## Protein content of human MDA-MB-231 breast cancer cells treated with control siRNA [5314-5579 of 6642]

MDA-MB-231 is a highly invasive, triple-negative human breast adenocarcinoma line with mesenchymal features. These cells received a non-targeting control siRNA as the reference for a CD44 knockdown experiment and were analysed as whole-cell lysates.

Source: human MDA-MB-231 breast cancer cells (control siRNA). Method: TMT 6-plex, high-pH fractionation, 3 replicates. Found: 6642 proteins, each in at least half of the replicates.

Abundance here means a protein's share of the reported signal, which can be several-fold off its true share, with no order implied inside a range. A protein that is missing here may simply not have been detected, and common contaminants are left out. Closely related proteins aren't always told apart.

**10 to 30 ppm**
• ABHD17B
• ABHD4
• ABLIM3
• ACOT2
• ACYP2
• ADAT1
• AFTPH
• ALKBH4
• AMFR
• ANAPC10
• ARHGAP26
• ARHGEF40
• ARHGEF5
• ARL15
• ASNSD1
• ATG101
• ATRN
• BAK1
• BCL3
• BET1L
• BOLA3
• BPHL
• BRCC3
• BRD1
• C19orf25
• C2orf69
• CAMKK2
• CASP2
• CCDC88A
• CCDC91
• CCM2
• CDAN1
• CDC42EP3
• CDR2
• CEPT1
• CINP
• CLMN
• CNPY4
• COBLL1
• CORO1A
• COX14
• COX7A2L
• CREG1
• CRELD2
• CROT
• CSF1
• CSNK1E
• CSRP2
• DDA1
• DES
• DGKA
• DGUOK
• DNAAF2
• DOCK2
• DPH7
• DPP7
• DYNC2H1
• EAPP
• ECE2
• EFHD1
• EHD3
• ENTR1
• EP300
• ESAM
• ESRP2
• EVI2B
• FADS3
• FAM171A1
• FAM193A
• FAM73A
• FDX1
• FGD6
• FN3K
• FNBP4
• FNTB
• GAA
• GALK2
• GALNT4
• GEMIN2
• GGCX
• GIGYF1
• GINS1
• GK
• GM2A
• GPR107
• GPRC5A
• GRAMD2B
• GRPEL2
• HAUS2
• HSPA2
• HYCC1
• IAH1
• IFT140
• IFT88
• IL18
• IMUP
• INIP
• INO80
• INTS12
• INTS2
• ISG20
• ITM2C
• JMY
• KDELR1
• KDM3A
• KDM5A
• KIAA1191
• KLC3
• KLHDC4
• L7N2F9 (V-SNARE coiled-coil homology domain-containing protein)
• LAMA5
• LDLRAP1
• LGMN
• LRP12
• LRP5
• LSM1
• MAU2
• MED20
• MED28
• METTL26
• MINDY3
• MMAB
• MPC2
• MRPS24
• MTARC2
• MTFR1
• MYL9
• MYORG
• NAGA
• NAGLU
• NAT1
• NCOA3
• NDUFA11
• NDUFB1
• NDUFB4
• NEBL
• NEO1
• NFYB
• NME3
• NOP10
• NSMCE1
• NTAN1
• NUDT6
• OPA3
• OSBPL11
• OSBPL1A
• PANK3
• PCF11
• PDE8A
• PDF
• PDSS1
• PHF20L1
• PHLDA2
• PIEZO1
• PLCD3
• PLCG2
• PLEKHG3
• PLEKHM2
• POLR3E
• PPIL2
• PPOX
• PPP4R3B
• PPT2
• PRKD2
• PTGES
• PTK2B
• PTTG1
• PXMP4
• RAB2B
• RAD54B
• RC3H2
• RCCD1
• RFT1
• RHBDF2
• RMI1
• RNASET2
• RNF149
• RNF41
• RNF5
• RPS6KA5
• RREB1
• RUNX1
• RYBP
• SAA2
• SASS6
• SEC14L1
• SFXN2
• SGF29
• SLC25A26
• SNAP47
• SNIP1
• SNX24
• SP1
• SSH1
• SSH3
• ST3GAL4
• STRADA
• SUDS3
• SYNE1
• TACSTD2
• TAGLN
• TARBP2
• TCEAL4
• TDRD3
• TLE1
• TMCC3
• TMEM106B
• TMEM115
• TMEM131
• TMEM132A
• TMEM161B
• TMEM179B
• TMEM259
• TMOD2
• TNFRSF12A
• TPCN1
• TPRG1L
• TRIM4
• TUBA8
• TUBGCP4
• TUFT1
• TUSC2
• UGT8
• ULBP2
• UPRT
• UQCC6
• USP1
• VAMP4
• VKORC1
• WDR20
• WWC2
• ZCRB1
• ZMYM2
• ZMYM3
• ZNF106
• ZNF131
• ZNF217
• ZNF281
• ZNF462
• ZNF644
• ZNF787
• ZNG1B

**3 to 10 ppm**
• ARHGAP27
• B3GLCT
• BDH2
• CLCN7
• CYTH1
• DDHD1
• DESI1
• EBP
• GTF2A1
• LZTR1
• MAGI3
• PIK3R1
• PLSCR1
• RAPGEF1
• RBM45
• RMND1
• SLC9A7
• SRCAP
• TAF4
• TRAPPC2
• TRAPPC2L
• TUBE1
• VRK2
• XAGE1A